Psme1 (Proteasome activator complex subunit 1), Cricetulus griseus [A0A3L7GR72]

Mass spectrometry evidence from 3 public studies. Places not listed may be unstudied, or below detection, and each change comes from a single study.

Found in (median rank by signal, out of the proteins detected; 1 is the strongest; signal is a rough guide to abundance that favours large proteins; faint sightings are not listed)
- V79 cells: #490 of 2200 (1 study)
- CHO cells: #540 of 1100 (1 study)
- CHO-K1 cells: #430 of 670 (1 study)